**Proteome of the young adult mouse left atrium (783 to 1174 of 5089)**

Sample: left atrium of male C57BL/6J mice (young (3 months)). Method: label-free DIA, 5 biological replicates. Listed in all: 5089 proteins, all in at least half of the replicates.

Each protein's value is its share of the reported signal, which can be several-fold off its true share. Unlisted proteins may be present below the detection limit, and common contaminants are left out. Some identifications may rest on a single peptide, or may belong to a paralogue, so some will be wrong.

Metaxin-1 (Mtx1): 97 ppm; Activator of 90 kDa heat shock protein ATPase homolog 1 (Ahsa1): 97 ppm; Mitogen-activated protein kinase kinase kinase 20 (Map3k20): 96 ppm; Trans-2,3-enoyl-CoA reductase-like (Tecrl): 96 ppm; Flotillin-1 (Flot1): 96 ppm; Large ribosomal subunit protein eL43 (Rpl37a): 96 ppm; Murinoglobulin-1 (Mug1): 96 ppm; Sepiapterin reductase (Spr): 96 ppm; cAMP-dependent protein kinase type II-alpha regulatory subunit (Prkar2a): 96 ppm; Electron transfer flavoprotein regulatory factor 1 (Etfrf1): 96 ppm; NAD(P)H oxidoreductase RTN4IP1, mitochondrial (Rtn4ip1): 96 ppm; Actin-related protein 2/3 complex subunit 2 (Arpc2): 96 ppm; Serine/threonine-protein phosphatase 2A 55 kDa regulatory subunit B alpha isoform (Ppp2r2a): 95 ppm; Maleylacetoacetate isomerase (Gstz1): 95 ppm; Branched-chain alpha-ketoacid dehydrogenase kinase (Bckdk): 94 ppm; Calpain-2 catalytic subunit (Capn2): 94 ppm; Lumican (Lum): 94 ppm; Eukaryotic initiation factor 4A-I (Eif4a1): 94 ppm; RNA-binding protein FXR2 (Fxr2): 94 ppm; Mitochondrial peptide methionine sulfoxide reductase (Msra): 94 ppm; Elongation factor Ts, mitochondrial (Tsfm): 94 ppm; Ubiquinol-cytochrome c reductase complex assembly factor 1 (Uqcc1): 93 ppm; Dehydrogenase/reductase SDR family member 7C (Dhrs7c): 93 ppm; Glypican-1 (Gpc1): 93 ppm; 26S proteasome non-ATPase regulatory subunit 3 (Psmd3): 93 ppm; FUN14 domain-containing protein 2 (Fundc2): 93 ppm; Laminin subunit beta-1 (Lamb1): 93 ppm; Protein phosphatase 1 regulatory subunit 14C (Ppp1r14c): 92 ppm.
Corrinoid adenosyltransferase MMAB (Mmab): 92 ppm; Proteasome subunit alpha type-7 (Psma7): 92 ppm; 26S proteasome non-ATPase regulatory subunit 1 (Psmd1): 92 ppm; Cadherin-2 (Cdh2): 92 ppm; Kinesin-1 heavy chain (Kif5b): 92 ppm; Eukaryotic translation initiation factor 4H (Eif4h): 92 ppm; Ceruloplasmin (Cp): 91 ppm; Proteasome subunit beta type-5 (Psmb5): 91 ppm; Succinate dehydrogenase [ubiquinone] cytochrome b small subunit, mitochondrial (Sdhd): 91 ppm; Serine/threonine-protein phosphatase 2A 65 kDa regulatory subunit A alpha isoform (Ppp2r1a): 91 ppm; ELAV-like protein 1 (Elavl1): 91 ppm; Vitamin D-binding protein (Gc): 91 ppm; Enoyl-CoA hydratase domain-containing protein 3, mitochondrial (Echdc3): 91 ppm; Calcium-binding protein 39 (Cab39): 91 ppm; Large ribosomal subunit protein eL42 (Rpl36a): 91 ppm; Thioredoxin reductase 1, cytoplasmic (Txnrd1): 91 ppm; 1-acyl-sn-glycerol-3-phosphate acyltransferase gamma (Agpat3): 90 ppm; Ras-related protein Rab-5A (Rab5a): 90 ppm; Ras-related protein Rab-3A (Rab3a): 90 ppm; Protein ERGIC-53 (Lman1): 90 ppm; COP9 signalosome complex subunit 1 (Gps1): 90 ppm; Serine hydrolase BPHL (Bphl): 90 ppm; Dolichyl-diphosphooligosaccharide--protein glycosyltransferase subunit 1 (Rpn1): 89 ppm; Medium-chain acyl-CoA ligase ACSF2, mitochondrial (Acsf2): 89 ppm; NADH dehydrogenase [ubiquinone] 1 beta subcomplex subunit 2, mitochondrial (Ndufb2): 89 ppm; Dihydropyrimidinase-related protein 3 (Dpysl3): 89 ppm; NADP-dependent malic enzyme (Me1): 89 ppm; Cholinephosphotransferase 1 (Chpt1): 89 ppm.
Nucleoside diphosphate kinase A (Nme1): 88 ppm; Probable ATP-dependent RNA helicase DDX6 (Ddx6): 88 ppm; AP-2 complex subunit mu (Ap2m1): 88 ppm; Diphosphoinositol polyphosphate phosphohydrolase 1 (Nudt3): 88 ppm; Eukaryotic translation initiation factor 3 subunit E (Eif3e): 88 ppm; Protein phosphatase 1 regulatory subunit 12B (Ppp1r12b): 88 ppm; Small ribosomal subunit protein eS17 (Rps17): 88 ppm; Ezrin (Ezr): 87 ppm; 6-phosphogluconate dehydrogenase, decarboxylating (Pgd): 87 ppm; NADPH-dependent 3-demethoxyubiquinone 3-hydroxylase, mitochondrial (Coq7): 87 ppm; Acyl-coenzyme A thioesterase 9, mitochondrial (Acot9): 87 ppm; Small nuclear ribonucleoprotein Sm D2 (Snrpd2): 87 ppm; Nicotinamide/nicotinic acid mononucleotide adenylyltransferase 3 (Nmnat3): 87 ppm; Dehydrogenase/reductase SDR family member 1 (Dhrs1): 87 ppm; MAP7 domain-containing protein 1 (Map7d1): 87 ppm; Mitochondrial Rho GTPase 1 (Rhot1): 87 ppm; Small ribosomal subunit protein mS23 (Mrps23): 87 ppm; Synaptic vesicle membrane protein VAT-1 homolog (Vat1): 86 ppm; Adenosine kinase (Adk): 86 ppm; 26S proteasome regulatory subunit 7 (Psmc2): 86 ppm; Muscular LMNA-interacting protein (Mlip): 86 ppm; NADH dehydrogenase [ubiquinone] iron-sulfur protein 6, mitochondrial (Ndufs6): 86 ppm; L-2-hydroxyglutarate dehydrogenase, mitochondrial (L2hgdh): 86 ppm; Fibromodulin (Fmod): 86 ppm; Small ribosomal subunit protein eS24 (Rps24): 86 ppm; Transcription factor A, mitochondrial (Tfam): 86 ppm; Fibrinogen gamma chain (Fgg): 86 ppm; Cysteine and glycine-rich protein 2 (Csrp2): 86 ppm.
Protein LYRIC (Mtdh): 85 ppm; Splicing factor, proline- and glutamine-rich (Sfpq): 85 ppm; Platelet-activating factor acetylhydrolase IB subunit beta (Pafah1b1): 85 ppm; Plastin-3 (Pls3): 85 ppm; Serine hydrolase-like protein (Serhl): 84 ppm; Long-chain fatty acid transport protein 1 (Slc27a1): 84 ppm; AP-2 complex subunit alpha-1 (Ap2a1): 84 ppm; Mitochondrial coenzyme A transporter SLC25A42 (Slc25a42): 84 ppm; Glycine--tRNA ligase (Gars1): 84 ppm; 1,4-alpha-glucan-branching enzyme (Gbe1): 84 ppm; Ras suppressor protein 1 (Rsu1): 84 ppm; Glutaredoxin-3 (Glrx3): 84 ppm; Transport and Golgi organization 2 homolog (Tango2): 84 ppm; Diphosphoinositol polyphosphate phosphohydrolase 2 (Nudt4): 84 ppm; T-complex protein 1 subunit epsilon (Cct5): 84 ppm; DnaJ homolog subfamily A member 4 (Dnaja4): 84 ppm; Methionine-R-sulfoxide reductase B3, mitochondrial (Msrb3): 84 ppm; ATP-binding cassette sub-family E member 1 (Abce1): 84 ppm; Hsp90 co-chaperone Cdc37 (Cdc37): 83 ppm; Adenylyl cyclase-associated protein 1 (Cap1): 82 ppm; STE20/SPS1-related proline-alanine-rich protein kinase (Stk39): 82 ppm; S-methyl-5'-thioadenosine phosphorylase (Mtap): 82 ppm; 3-ketoacyl-CoA thiolase A, peroxisomal (Acaa1a): 82 ppm; NADPH--cytochrome P450 reductase (Por): 82 ppm; Plasminogen (Plg): 82 ppm; Coronin-6 (Coro6): 81 ppm; E3 ubiquitin-protein ligase SMURF1 (Smurf1): 81 ppm; Palladin (Palld): 81 ppm.
Receptor expression-enhancing protein 5 (Reep5): 81 ppm; Programmed cell death 6-interacting protein (Pdcd6ip): 81 ppm; Cytochrome c oxidase subunit 7A2-like, mitochondrial (Cox7a2l): 81 ppm; Small ribosomal subunit protein uS17 (Rps11): 80 ppm; ATP-dependent (S)-NAD(P)H-hydrate dehydratase (Naxd): 80 ppm; LYR motif-containing protein 4 (Lyrm4): 80 ppm; Hypoxanthine-guanine phosphoribosyltransferase (Hprt1): 79 ppm; Large ribosomal subunit protein uL3 (Rpl3): 79 ppm; Charged multivesicular body protein 4b (Chmp4b): 79 ppm; ATP-dependent RNA helicase DDX1 (Ddx1): 79 ppm; Glutamine--tRNA ligase (Qars1): 79 ppm; PGC-1 and ERR-induced regulator in muscle protein 1 (Perm1): 79 ppm; Guanine nucleotide-exchange factor SEC12 (Preb): 78 ppm; Mitofusin-1 (Mfn1): 78 ppm; Vesicle-associated membrane protein-associated protein A (Vapa): 78 ppm; Large ribosomal subunit protein eL20 (Rpl18a): 78 ppm; Cytosolic 5'-nucleotidase 3A (Nt5c3a): 78 ppm; DnaJ homolog subfamily B member 4 (Dnajb4): 77 ppm; 5'-AMP-activated protein kinase catalytic subunit alpha-2 (Prkaa2): 77 ppm; Laminin subunit alpha-5 (Lama5): 77 ppm; Probable leucine--tRNA ligase, mitochondrial (Lars2): 77 ppm; PDZ and LIM domain protein 7 (Pdlim7): 77 ppm; Thioredoxin-like protein 1 (Txnl1): 77 ppm; AFG1-like ATPase (Afg1l): 77 ppm; Apolipoprotein E (Apoe): 77 ppm; 3-oxoacyl-[acyl-carrier-protein] synthase, mitochondrial (Oxsm): 77 ppm; Dystrobrevin alpha (Dtna): 76 ppm; Zinc finger CW-type PWWP domain protein 1 (Zcwpw1): 76 ppm.
Histone H1.1 (H1-1): 76 ppm; Microtubule-associated protein RP/EB family member 1 (Mapre1): 76 ppm; Guanine nucleotide-binding protein G(o) subunit alpha (Gnao1): 76 ppm; Aminoacyl tRNA synthase complex-interacting multifunctional protein 1 (Aimp1): 75 ppm; KH domain-containing, RNA-binding, signal transduction-associated protein 1 (Khdrbs1): 75 ppm; Myotilin (Myot): 75 ppm; TAR DNA-binding protein 43 (Tardbp): 75 ppm; Leucine-rich repeat-containing protein 47 (Lrrc47): 75 ppm; Prenylcysteine oxidase 1 (Pcyox1): 75 ppm; Cullin-associated NEDD8-dissociated protein 1 (Cand1): 75 ppm; Major vault protein (Mvp): 74 ppm; Cytoglobin (Cygb): 74 ppm; Ig heavy chain V region AC38 205.12 (P06330): 74 ppm; Amine oxidase [flavin-containing] A (Maoa): 74 ppm; Mast cell carboxypeptidase A (Cpa3): 74 ppm; Dihydroorotate dehydrogenase (quinone), mitochondrial (Dhodh): 74 ppm; Retinol dehydrogenase 14 (Rdh14): 74 ppm; Protein transport protein Sec23A (Sec23a): 74 ppm; Vigilin (Hdlbp): 74 ppm; Xanthine dehydrogenase/oxidase (Xdh): 73 ppm; Ubiquitin-conjugating enzyme E2 D3 (Ube2d3/Ube2d2/Ube2d2b): 73 ppm; AP-2 complex subunit sigma (Ap2s1): 73 ppm; GTP-binding protein RAD (Rrad): 73 ppm; Caveolin-2 (Cav2): 73 ppm; Oxaloacetate tautomerase Fahd2a, mitochondrial (Fahd2a): 73 ppm; Transketolase (Tkt): 73 ppm; Large ribosomal subunit protein eL39 (Rpl39): 73 ppm; DnaJ homolog subfamily C member 11 (Dnajc11): 73 ppm.
Prostacyclin synthase (Ptgis): 73 ppm; Heterogeneous nuclear ribonucleoproteins C1/C2 (Hnrnpc): 72 ppm; Eukaryotic translation initiation factor 3 subunit A (Eif3a): 72 ppm; Keratin, type I cytoskeletal 19 (Krt19): 72 ppm; Mitochondrial glutamate carrier 1 (Slc25a22): 72 ppm; Mast cell protease 4 (Mcpt4): 72 ppm; SRA stem-loop-interacting RNA-binding protein, mitochondrial (Slirp): 72 ppm; 6-phosphofructo-2-kinase/fructose-2,6-bisphosphatase 2 (Pfkfb2): 72 ppm; Proteasome subunit alpha type-2 (Psma2): 72 ppm; Choline transporter-like protein 2 (Slc44a2): 72 ppm; Amine oxidase [copper-containing] 3 (Aoc3): 72 ppm; Acyl-CoA dehydrogenase family member 11 (Acad11): 72 ppm; Histone deacetylase 2 (Hdac2): 72 ppm; Transmembrane protein 43 (Tmem43): 72 ppm; SUMO-conjugating enzyme UBC9 (Ube2i): 72 ppm; Small ribosomal subunit protein eS12 (Rps12): 71 ppm; Isoaspartyl peptidase/L-asparaginase (Asrgl1): 71 ppm; Protein MEMO1 (Memo1): 71 ppm; Ubiquitin-conjugating enzyme E2 N (Ube2n): 71 ppm; Annexin A7 (Anxa7): 71 ppm; Transmembrane protein 11, mitochondrial (Tmem11): 71 ppm; Phosphatidylinositol-3-phosphatase SAC1 (Sacm1l): 71 ppm; Ankyrin-2 (Ank2): 71 ppm; Protein CEBPZOS (Cebpzos): 71 ppm; Density-regulated protein (Denr): 70 ppm; rRNA 2'-O-methyltransferase fibrillarin (Fbl): 70 ppm; Proteasome subunit beta type-6 (Psmb6): 70 ppm; Ubiquinone biosynthesis protein COQ9, mitochondrial (Coq9): 70 ppm.
Alanine aminotransferase 1 (Gpt): 69 ppm; Complement factor H (Cfh): 69 ppm; PALM2-AKAP2 fusion protein (Pakap): 69 ppm; Adenylyl cyclase-associated protein 2 (Cap2): 69 ppm; Eukaryotic translation initiation factor 2 subunit 3, X-linked (Eif2s3x): 69 ppm; Calpain-1 catalytic subunit (Capn1): 69 ppm; SPRY domain-containing protein 4 (Spryd4): 69 ppm; Cartilage intermediate layer protein 2 (Cilp2): 69 ppm; Adipocyte plasma membrane-associated protein (Apmap): 68 ppm; Proteasome subunit alpha type-3 (Psma3): 68 ppm; Mitochondrial import inner membrane translocase subunit TIM50 (Timm50): 68 ppm; Transcription factor BTF3 homolog 4 (Btf3l4): 68 ppm; Adenylosuccinate synthetase isozyme 1 (Adss1): 68 ppm; AP-2 complex subunit alpha-2 (Ap2a2): 68 ppm; Staphylococcal nuclease domain-containing protein 1 (Snd1): 68 ppm; Probable cysteine--tRNA ligase, mitochondrial (Cars2): 68 ppm; Catenin alpha-3 (Ctnna3): 68 ppm; Enoyl-[acyl-carrier-protein] reductase, mitochondrial (Mecr): 68 ppm; Caveolae-associated protein 3 (Cavin3): 68 ppm; Dynamin-2 (Dnm2): 68 ppm; Small nuclear ribonucleoprotein-associated protein B (Snrpb/Snrpn): 68 ppm; Transmembrane 9 superfamily member 2 (Tm9sf2): 67 ppm; NADH-cytochrome b5 reductase 1 (Cyb5r1): 67 ppm; Acetyl-CoA carboxylase 2 (Acacb): 67 ppm; Aldo-keto reductase family 1 member A1 (Akr1a1): 67 ppm; Ras-related protein Rab-12 (Rab12): 67 ppm; RNA-binding protein Musashi homolog 2 (Msi2): 67 ppm; Reticulon-2 (Rtn2): 67 ppm.
Microfibrillar-associated protein 2 (Mfap2): 67 ppm; Carboxypeptidase Q (Cpq): 66 ppm; Cytoplasmic aconitate hydratase (Aco1): 66 ppm; Small ribosomal subunit protein eS21 (Rps21): 66 ppm; GMP synthase [glutamine-hydrolyzing] (Gmps): 66 ppm; Polyadenylate-binding protein 1 (Pabpc1): 66 ppm; ATP-dependent 6-phosphofructokinase, platelet type (Pfkp): 66 ppm; ATP-dependent RNA helicase A (Dhx9): 66 ppm; Lactoylglutathione lyase (Glo1): 65 ppm; Phosphatidylserine lipase ABHD16A (Abhd16a): 65 ppm; Malignant T-cell-amplified sequence 1 (Mcts1): 65 ppm; Adenine phosphoribosyltransferase (Aprt): 65 ppm; Thy-1 membrane glycoprotein (Thy1): 65 ppm; Purine nucleoside phosphorylase (Pnp): 65 ppm; Mitochondrial import receptor subunit TOM22 homolog (Tomm22): 65 ppm; Elongation factor 1-delta (Eef1d): 65 ppm; Proteasome subunit beta type-3 (Psmb3): 65 ppm; Large ribosomal subunit protein mL53 (Mrpl53): 65 ppm; Mitochondrial import inner membrane translocase subunit Tim13 (Timm13): 65 ppm; Mitochondrial import inner membrane translocase subunit Tim21 (Timm21): 65 ppm; LIM and SH3 domain protein 1 (Lasp1): 65 ppm; Mitochondrial import inner membrane translocase subunit TIM14 (Dnajc19): 65 ppm; Ethylmalonyl-CoA decarboxylase (Echdc1): 64 ppm; Nebulin-related-anchoring protein (Nrap): 64 ppm; Histidine--tRNA ligase, cytoplasmic (Hars1): 64 ppm; Hypoxia up-regulated protein 1 (Hyou1): 64 ppm; Protein transport protein Sec31A (Sec31a): 64 ppm; Deoxyuridine 5'-triphosphate nucleotidohydrolase (Dut): 64 ppm.
Membrane-associated progesterone receptor component 2 (Pgrmc2): 64 ppm; Large ribosomal subunit protein mL45 (Mrpl45): 64 ppm; Small ribosomal subunit protein eS1 (Rps3a): 64 ppm; Small ribosomal subunit protein mS34 (Mrps34): 64 ppm; Ubiquitin carboxyl-terminal hydrolase 14 (Usp14): 64 ppm; Dehydrogenase/reductase SDR family member 11 (Dhrs11): 64 ppm; Lamin-B2 (Lmnb2): 64 ppm; Eukaryotic translation initiation factor 4B (Eif4b): 63 ppm; Ubiquitin recognition factor in ER-associated degradation protein 1 (Ufd1): 63 ppm; Filamin-binding LIM protein 1 (Fblim1): 63 ppm; Cytoskeleton-associated protein 4 (Ckap4): 63 ppm; Actin-related protein 2/3 complex subunit 1B (Arpc1b): 63 ppm; Small ribosomal subunit protein uS2m (Mrps2): 63 ppm; Lysosome-associated membrane glycoprotein 1 (Lamp1): 63 ppm; Dual specificity protein phosphatase 3 (Dusp3): 63 ppm; Quinone oxidoreductase (Cryz): 63 ppm; Ferritin heavy chain (Fth1): 63 ppm; Integrin alpha-7 (Itga7): 63 ppm; Lipoma-preferred partner homolog (Lpp): 63 ppm; Tumor protein D54 (Tpd52l2): 63 ppm; Phosphatidylinositol transfer protein beta isoform (Pitpnb): 63 ppm; Eukaryotic translation initiation factor 4 gamma 1 (Eif4g1): 62 ppm; Mitogen-activated protein kinase 12 (Mapk12): 62 ppm; Fibroblast growth factor 1 (Fgf1): 62 ppm; Cytoplasmic dynein 1 light intermediate chain 1 (Dync1li1): 62 ppm; Tubulointerstitial nephritis antigen-like (Tinagl1): 62 ppm; Protein transport protein Sec61 subunit beta (Sec61b): 62 ppm; Leucine--tRNA ligase, cytoplasmic (Lars1): 62 ppm.
PDZ and LIM domain protein 3 (Pdlim3): 62 ppm; Alpha-adducin (Add1): 61 ppm; Methylmalonic aciduria type A homolog, mitochondrial (Mmaa): 61 ppm; Prothrombin (F2): 61 ppm; Collagen alpha-1(XVIII) chain (Col18a1): 61 ppm; Mitochondrial intermediate peptidase (Mipep): 61 ppm; Solute carrier family 12 member 7 (Slc12a7): 61 ppm; Cytochrome b-c1 complex subunit 6, mitochondrial (Uqcrh): 61 ppm; Unconventional myosin-XVIIIa (Myo18a): 61 ppm; DNA damage-binding protein 1 (Ddb1): 61 ppm; Adenosine 5'-monophosphoramidase HINT1 (Hint1): 61 ppm; B-cell receptor-associated protein 31 (Bcap31): 61 ppm; Endoplasmic reticulum resident protein 44 (Erp44): 60 ppm; Complement component receptor 1-like protein (Cr1l): 60 ppm; Eukaryotic translation initiation factor 3 subunit B (Eif3b): 60 ppm; Band 3 anion transport protein (Slc4a1): 60 ppm; Calcium/calmodulin-dependent protein kinase type II subunit alpha (Camk2a): 60 ppm; Fat storage-inducing transmembrane protein 1 (Fitm1): 60 ppm; 3'(2'),5'-bisphosphate nucleotidase 1 (Bpnt1): 60 ppm; Isoleucine--tRNA ligase, cytoplasmic (Iars1): 60 ppm; Protein lin-7 homolog C (Lin7c): 60 ppm; ATP synthase mitochondrial F1 complex assembly factor 1 (Atpaf1): 60 ppm; Ras-related protein R-Ras2 (Rras2): 60 ppm; Alpha-1-antitrypsin 1-2 (Serpina1b): 60 ppm; Dynactin subunit 1 (Dctn1): 60 ppm; Core histone macro-H2A.2 (Macroh2a2): 60 ppm; Small ribosomal subunit protein uS19 (Rps15): 60 ppm; Asparagine--tRNA ligase, cytoplasmic (Nars1): 60 ppm.
Mitochondrial import inner membrane translocase subunit Tim23 (Timm23): 60 ppm; Tetratricopeptide repeat protein 4 (Ttc4): 59 ppm; Holocytochrome c-type synthase (Hccs): 59 ppm; Interferon-induced transmembrane protein 3 (Ifitm3): 59 ppm; Polymerase delta-interacting protein 2 (Poldip2): 59 ppm; Small ribosomal subunit protein uS2 (Rpsa): 59 ppm; Putative RNA-binding protein Luc7-like 2 (Luc7l2): 59 ppm; ATP-binding cassette sub-family D member 3 (Abcd3): 59 ppm; Eukaryotic translation initiation factor 3 subunit L (Eif3l): 59 ppm; Acyl-CoA-binding protein (Dbi): 59 ppm; Large ribosomal subunit protein uL18m (Mrpl18): 59 ppm; RAC-beta serine/threonine-protein kinase (Akt2): 59 ppm; GTPase KRas (Kras): 59 ppm; AP-1 complex subunit beta-1 (Ap1b1): 59 ppm; Activated RNA polymerase II transcriptional coactivator p15 (Sub1): 58 ppm; Myosin-14 (Myh14): 58 ppm; 4-trimethylaminobutyraldehyde dehydrogenase (Aldh9a1): 58 ppm; Calponin-3 (Cnn3): 58 ppm; Exportin-2 (Cse1l): 58 ppm; Fructose-1,6-bisphosphatase isozyme 2 (Fbp2): 58 ppm; Myotubularin (Mtm1): 58 ppm; Large ribosomal subunit protein mL65 (Mrps30): 58 ppm; Large ribosomal subunit protein uL29m (Mrpl47): 58 ppm; Low molecular weight phosphotyrosine protein phosphatase (Acp1): 58 ppm; Hepatoma-derived growth factor (Hdgf): 58 ppm; Signal transducer and activator of transcription 5A (Stat5a): 58 ppm; Glutathione S-transferase LANCL1 (Lancl1): 58 ppm; ADP/ATP translocase 4 (Slc25a31): 58 ppm.
Eukaryotic translation initiation factor 3 subunit D (Eif3d): 58 ppm; Supervillin (Svil): 57 ppm; Thioredoxin-related transmembrane protein 1 (Tmx1): 57 ppm; Coatomer subunit delta (Arcn1): 57 ppm; Ferrochelatase, mitochondrial (Fech): 57 ppm; Transmembrane protein 143 (Tmem143): 57 ppm; Evolutionarily conserved signaling intermediate in Toll pathway, mitochondrial (Ecsit): 57 ppm; FAST kinase domain-containing protein 4 (Tbrg4): 57 ppm; COP9 signalosome complex subunit 7a (Cops7a): 57 ppm; Nuclear factor 1 B-type (Nfib): 57 ppm; Biliverdin reductase A (Blvra): 57 ppm; Geranylgeranyl transferase type-2 subunit alpha (Rabggta): 57 ppm; Unconventional prefoldin RPB5 interactor (Uri1): 57 ppm; Septin-7 (Septin7): 57 ppm; Ribose-phosphate pyrophosphokinase 1 (Prps1): 57 ppm; Small ribosomal subunit protein mS29 (Dap3): 57 ppm; Alpha-methylacyl-CoA racemase (Amacr): 56 ppm; Protein phosphatase methylesterase 1 (Ppme1): 56 ppm; Reticulon-3 (Rtn3): 56 ppm; Valine--tRNA ligase (Vars1): 56 ppm; Coiled-coil domain-containing protein 141 (Ccdc141): 56 ppm; Thioredoxin-related transmembrane protein 2 (Tmx2): 56 ppm; COP9 signalosome complex subunit 3 (Cops3): 56 ppm; DNA repair nuclease/redox regulator APEX1 (Apex1): 56 ppm; Synaptogyrin-1 (Syngr1): 56 ppm; Transcription intermediary factor 1-beta (Trim28): 56 ppm; E3 ubiquitin-protein ligase NEDD4 (Nedd4): 56 ppm; Carnitine O-palmitoyltransferase 1, liver isoform (Cpt1a): 56 ppm.
Dynactin subunit 3 (Dctn3): 55 ppm; V-type proton ATPase subunit E 1 (Atp6v1e1): 55 ppm; Polypyrimidine tract-binding protein 1 (Ptbp1): 55 ppm; Eukaryotic translation initiation factor 5 (Eif5): 55 ppm; Myopalladin (Mypn): 55 ppm; Persulfide dioxygenase ETHE1, mitochondrial (Ethe1): 55 ppm; ABC-type oligopeptide transporter ABCB9 (Abcb9): 55 ppm; Serine/threonine-protein kinase OSR1 (Oxsr1): 55 ppm; Glycerol kinase (Gk): 55 ppm; Proteasome activator complex subunit 2 (Psme2): 55 ppm; Cullin-5 (Cul5): 55 ppm; BAG family molecular chaperone regulator 2 (Bag2): 55 ppm; Trimeric intracellular cation channel type A (Tmem38a): 55 ppm; 5-oxoprolinase (Oplah): 55 ppm; Signal peptidase complex catalytic subunit SEC11A (Sec11a): 55 ppm; Large ribosomal subunit protein mL38 (Mrpl38): 55 ppm; Serine/threonine-protein kinase PAK 2 (Pak2): 54 ppm; Alpha-sarcoglycan (Sgca): 54 ppm; Mitogen-activated protein kinase 1 (Mapk1): 54 ppm; Sorting nexin-2 (Snx2): 54 ppm; Iron-sulfur clusters transporter ABCB7, mitochondrial (Abcb7): 54 ppm; Metalloreductase STEAP3 (Steap3): 54 ppm; Thioredoxin (Txn): 54 ppm; RNA binding motif protein, X-linked-like-1 (Rbmxl1): 54 ppm; UBX domain-containing protein 1 (Ubxn1): 54 ppm; Delta-aminolevulinic acid dehydratase (Alad): 54 ppm; Lysocardiolipin acyltransferase 1 (Lclat1): 54 ppm; Bifunctional glutamate/proline--tRNA ligase (Eprs1): 54 ppm.